# UBE2T, Ubiquitin-conjugating enzyme E2 T in Homo sapiens (entries 1 to 204 of 612)

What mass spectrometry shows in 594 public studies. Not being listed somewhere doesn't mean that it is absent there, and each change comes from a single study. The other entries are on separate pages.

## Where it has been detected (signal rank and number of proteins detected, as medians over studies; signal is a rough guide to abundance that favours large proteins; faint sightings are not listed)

EBC-1 cells | #550 of 7100 (1 study)
SK-MEL-147 cells | #610 of 8000 (1 study)
lymphoma cell lines | #1100 of 9100 (1 study)
22Rv1 cells | #810 of 5200 (7 studies, 340 to 3000)
MDA-MB-231-LM2 cells | #880 of 5600 (1 study)
2-cell embryo | #930 of 6100 (1 study)
SU-DIPGXIII cells | #650 of 2600 (1 study)
DU145 cells | #1100 of 6200 (2 studies, 640 to 1500)
AsPC-1 cells | #1100 of 6700 (1 study)
OV81.2 cells | #1200 of 7200 (1 study)
SK-MEL-2 cells | #1100 of 6600 (1 study)
BeWo b30 cells | #950 of 4000 (1 study)
RD cells (Homo sapiens with Enterovirus A71) | #760 of 2600 (1 study)
ES-2 cells | #1100 of 4800 (1 study)
SK-N-BE(2)-C cells | #1100 of 4700 (1 study)
NB1 cells | #1500 of 8300 (2 studies, 1100 to 2000)
IMR-32 cells | #980 of 3200 (1 study)
prostate cancer cells | #1700 of 9600 (1 study)
RPMI-8226 cells | #1400 of 6200 (2 studies, 1100 to 1800)
HAP1 cells | #1500 of 7000 (12 studies, middle half 1400 to 2500)
A2780 cells | #1600 of 7300 (3 studies, 1300 to 1700)
OE33 cells | #1400 of 5500 (1 study)
SK-N-BE(2) cells | #1500 of 6600 (2 studies, 1000 to 2000)
IGROV1 cells | #1400 of 5200 (1 study)
HCT-15 cells | #1500 of 5900 (2 studies, 710 to 2200)
AMO-1 cells | #1000 of 2600 (1 study)
HPB-ALL cells | #1100 of 3200 (1 study)
neural stem cells | #1800 of 8400 (2 studies, 1600 to 2000)
Merkel cell carcinoma xenograft tumor (Homo sapiens with Mus musculus) | #2100 of 11000 (1 study)
SK-N-BE(2) cells (Homo sapiens with Human alphaherpesvirus 3) | #1600 of 5600 (1 study)
HEK293T cells | #1600 of 5600 (40 studies, middle half 1100 to 2100)
T-REx-293 cells | #1800 of 7100 (2 studies, 1300 to 2200)
MOLM-13 cells | #1600 of 5800 (2 studies)
trophectoderm-like cells | #2000 of 8600 (1 study)
CCRF-CEM cells | #1300 of 3600 (1 study)
SUP-T1 cells | #1100 of 2700 (2 studies, 940 to 1300)
MCF-7 cells | #1700 of 6400 (20 studies, middle half 1400 to 2900)
SNU-C5 cells (Homo sapiens with Escherichia coli) | #2000 of 9100 (1 study)
HEK293 cells | #1700 of 6200 (42 studies, middle half 1300 to 2300)
ovarian clear cell carcinoma cells | #1700 of 6100 (1 study)
LOUCY cells | #1300 of 3600 (1 study)
KARPAS-45 cells | #1300 of 3400 (1 study)
MOLT-16 cells | #1300 of 3400 (1 study)
LM3 cells | #1600 of 5300 (1 study)
293T cells (Homo sapiens with Severe acute respiratory syndrome coronavirus 2) | #1900 of 7600 (1 study)
LN-229 cells | #1200 of 2900 (1 study)
SH-SY5Y cells | #1900 of 7300 (14 studies, middle half 1600 to 3000)
HEL cells | #1600 of 5500 (1 study)
HEK293A cells | #1500 of 4400 (1 study)
MAST109 cells | #2100 of 8700 (1 study)
SK-MEL-239 cells | #1500 of 4700 (1 study)
MelJuSo cells | #1800 of 6700 (1 study)
SNU-C5 cells | #2000 of 8000 (1 study)
LM2 cells | #2000 of 7400 (1 study)
MFM223 and MDA-MB-231 cells | #1900 of 6900 (1 study)
HD-MB03 cells | #1500 of 4300 (2 studies, 1100 to 2000)
OECM-1 cells | #1900 of 6700 (1 study)
RC-K8 cells | #2100 of 7800 (1 study)
293T cells | #1800 of 5400 (2 studies, 1600 to 1900)
GAMG cells | #2100 of 7400 (1 study)
Ewing sarcoma cells | #2100 of 7300 (1 study)
neuroblastoma cells | #1500 of 3800 (1 study)
T24 cells | #1900 of 5700 (3 studies, 760 to 3800)
U2OS cells | #2000 of 6400 (15 studies, middle half 1700 to 2300)
SW620 cells | #2000 of 6700 (4 studies, 1100 to 2900)
HCT116 cells | #1900 of 5700 (28 studies, middle half 1500 to 2400)
PEER cells | #1400 of 3400 (1 study)
HK-2 cells (Homo sapiens with Severe acute respiratory syndrome coronavirus 2) | #1600 of 4300 (1 study)
1321N1 cells | #2600 of 11000 (1 study)
BLM cells | #2200 of 7700 (1 study)
P12-ICHIKAWA cells | #1400 of 3300 (1 study)
ALL-SIL cells | #1400 of 3300 (1 study)
germinal vesicle oocytes | #2000 of 6000 (1 study)
HEK293 Flp-In cells | #2300 of 8400 (1 study)
JHOC-5 cells | #2100 of 6900 (2 studies, 1400 to 2800)
LPS141 cells | #2100 of 6600 (1 study)
JSQ-3 cells | #1500 of 3300 (1 study)
HaCaT cells | #2200 of 7100 (4 studies, 1200 to 2700)
Huh7 cells (Homo sapiens with Severe acute respiratory syndrome coronavirus 2) | #2300 of 7600 (1 study)
LX-2 cells | #2200 of 7300 (2 studies, 1800 to 2600)
H1299 cells | #2200 of 7300 (3 studies, 2000 to 2500)
OCI-AML2 cells | #1900 of 5200 (2 studies, 1800 to 2000)
MEL202 R625G-DEG cells | #2400 of 7900 (1 study)
Huh7 xenograft tumor (Homo sapiens with Mus musculus) | #1800 of 4400 (1 study)
melanoma cells | #2300 of 7400 (1 study)
colon cancer cells | #2100 of 6100 (1 study)
NT2-D1 cells | #1900 of 4800 (1 study)
AC16 cells (Homo sapiens with Severe acute respiratory syndrome coronavirus 2) | #1800 of 4400 (1 study)
A549-ACE2 cells | #2000 of 5700 (3 studies, 1400 to 2900)
EA.hy926 cells | #2400 of 7900 (2 studies)
OPM-2 cells | #2400 of 8100 (1 study)
HSB-2 cells | #1600 of 3300 (1 study)
RD cells | #2400 of 7700 (2 studies, 1600 to 3200)
RS4;11 cells | #2100 of 5800 (1 study)
neural progenitor cells | #2400 of 7300 (3 studies, 2300 to 3600)
LS174T cells | #1900 of 4700 (2 studies, 1400 to 2400)
OCI-Ly1 cells | #2500 of 7900 (1 study)
A375R cells | #2100 of 5600 (1 study)
DLD-1 cells | #2500 of 7800 (4 studies, 1500 to 3400)
SK-BR-3 cells | #2100 of 5600 (3 studies, 1600 to 3100)
SQ20B cells | #1600 of 3200 (1 study)
QBI-293 cells | #2400 of 7000 (1 study)
Mast97 cells | #2700 of 8700 (1 study)
A375 cells | #2300 of 6200 (10 studies, middle half 1300 to 3000)
A549-ACE2 cells (Homo sapiens with Severe acute respiratory syndrome-related coronavirus) | #2200 of 5700 (1 study)
SKM-1 cells | #2200 of 6000 (1 study)
A549-ACE2 cells (Homo sapiens with Severe acute respiratory syndrome coronavirus 2) | #2200 of 5700 (3 studies, 1600 to 3700)
SCC61 cells | #1700 of 3300 (1 study)
prostate tumor orthograft (Homo sapiens with Mus musculus) | #1600 of 3000 (1 study)
NIH:OVCAR-3 cells | #2100 of 4900 (1 study)
OVSAHO cells | #2100 of 5000 (1 study)
cervical squamous cell carcinoma cells | #2300 of 6300 (1 study)
VL-17A cells | #2300 of 6100 (1 study)
SIG-M5 cells | #2200 of 5800 (1 study)
PLB-985 cells | #2300 of 5900 (1 study)
SW480 cells | #2500 of 6900 (7 studies, 1500 to 3900)
ACHN cells | #1700 of 3400 (1 study)
C1R cells | #1400 of 2200 (1 study)
AC16 cells | #2400 of 6500 (2 studies, 2000 to 2800)
SK-MEL-28 cells | #3100 of 11000 (1 study)
KG-1 cells | #2300 of 6000 (1 study)
HUVEC-CS cells | #2300 of 5900 (1 study)
fibroblasts (Homo sapiens with Human betaherpesvirus 5) | #2500 of 6900 (1 study)
KM12SM cells | #2500 of 6700 (1 study)
Flp-In 293 cells | #2600 of 7700 (1 study)
SaOS-2 cells | #2500 of 7000 (1 study)
SEM cells | #2700 of 8100 (1 study)
AML cells | #2400 of 6200 (2 studies, 2000 to 2700)
NCI-H1975 cells | #2700 of 7900 (1 study)
Huh7 cells | #2600 of 7600 (7 studies, 1500 to 3200)
SNU-423 cells | #2500 of 6600 (1 study)
Panc-1 cells | #2600 of 7200 (4 studies, 1800 to 3500)
IMR-90 cells | #2700 of 7500 (1 study)
MDA-MB-468 cells | #2500 of 6700 (3 studies, 1800 to 2900)
KM12C cells | #2600 of 6800 (1 study)
hematopoietic stem cells | #1800 of 3500 (1 study)
PC-3 cells | #2600 of 6900 (7 studies, 2000 to 5900)
Caki-1 cells | #1800 of 3400 (1 study)
MOLT-4 cells | #2300 of 5600 (2 studies, 1900 to 2800)
MD55A3 cells | #2700 of 7700 (1 study)
K562 cells | #2400 of 6000 (18 studies, middle half 2200 to 3300)
A549 cells (Homo sapiens with Simian adenovirus Y25 with Severe acute respiratory syndrome coronavirus 2) | #2500 of 6400 (1 study)
A1847 cells | #2100 of 4400 (1 study)
MDA-MB-231 cells | #2300 of 5100 (25 studies, middle half 1700 to 2900)
SW48 cells | #1800 of 3400 (1 study)
SUM159PT cells | #2400 of 5600 (4 studies, 860 to 3100)
glioblastoma cells | #2300 of 5400 (2 studies, 1500 to 3200)
A549 cells | #2700 of 6900 (19 studies, middle half 2300 to 3600)
AGS cells | #2300 of 5300 (3 studies, 1800 to 2500)
pancreatic stellate cells | #2100 of 4200 (1 study)
LS1034 cells | #2900 of 7900 (1 study)
TT cells | #2900 of 8100 (1 study)
hTERT RPE-1 cells | #2600 of 6100 (2 studies, 2300 to 2800)
cancer cell lines | #2700 of 6900 (2 studies, 2600 to 2900)
Kasumi-1 cells | #2200 of 4500 (3 studies, 2000 to 3000)
Patu-T cells | #1700 of 2800 (1 study)
KG-1a cells | #2600 of 6000 (1 study)
Hep3B2.1-7 cells | #2700 of 6600 (1 study)
NCI-H660 cells | #3300 of 9500 (1 study)
T cells | #2300 of 4900 (2 studies, 1300 to 3400)
BE(2)-C cells | #2500 of 5400 (2 studies, 1900 to 3100)
RPE-1 cells | #2300 of 4600 (1 study)
HT-1080 cells | #2400 of 5000 (5 studies, 1200 to 2800)
T47D cells | #2600 of 5700 (4 studies, 1400 to 3600)
KCNR cells | #3200 of 8700 (1 study)
K029A cells | #2700 of 6600 (1 study)
NB4 cells | #2600 of 6000 (1 study)
H4 cells | #2400 of 5100 (1 study)
MDA-MB-415 cells | #2200 of 4000 (1 study)
COR-L24 cells | #3100 of 8500 (1 study)
NCI-H23 cells | #2600 of 6100 (2 studies, 2300 to 3000)
A431 cells | #3000 of 8000 (2 studies, 3000 to 3100)
U937 cells | #2500 of 5400 (6 studies, 910 to 3400)
MO3.13 cells | #1900 of 3200 (1 study)
LNCaP AI cells | #2900 of 6700 (1 study)
MM.1S cells | #2700 of 5900 (7 studies, 1800 to 4100)
Expi293F cells | #2000 of 3400 (1 study)
T-ALL cells | #3000 of 7500 (1 study)
telencephalic organoids | #2700 of 5900 (1 study)
143B cells | #2400 of 4500 (1 study)
hESC-derived organoids | #3000 of 7200 (1 study)
Huh-7 Lunet cells | #1800 of 2700 (1 study)
NBL-S cells | #2200 of 3900 (1 study)
LNCaP cells | #2800 of 6300 (4 studies, 1900 to 3300)
PNT1A cells | #2600 of 5300 (1 study)
UM-UC-3 cells | #2600 of 5200 (1 study)
HL-60 cells | #2700 of 5700 (3 studies, 920 to 3200)
NALM-6 cells | #3200 of 8100 (1 study)
BT-474 cells | #2800 of 6100 (3 studies, 1800 to 3700)
A549 cells (Homo sapiens with Severe acute respiratory syndrome coronavirus 2) | #2300 of 4100 (4 studies, 1800 to 4000)
A549 cells (Homo sapiens with Influenza B virus) | #2600 of 5300 (1 study)
UT-7 cells | #2800 of 5900 (1 study)
vertebra | #2700 of 5700 (1 study)
CHME3 cells | #2200 of 3800 (1 study)
SNU-387 cells | #2900 of 6300 (2 studies, 2500 to 3300)
HaCaT cells (Homo sapiens with Human alphaherpesvirus 1) | #2800 of 5800 (1 study)
naive pluripotent stem cells | #2400 of 4300 (1 study)
breast | #2800 of 5900 (1 study)
KM12L4a cells | #2800 of 5600 (1 study)
mammary epithelial and breast cancer cell lines | #2400 of 4300 (1 study)
HT-29 cells | #3200 of 7500 (5 studies, 1400 to 4100)
NCI-H2030 cells | #2800 of 5600 (2 studies, 2300 to 3200)
pluripotent stem cells | #2800 of 5600 (1 study)
HCC1937 cells | #2400 of 4100 (1 study)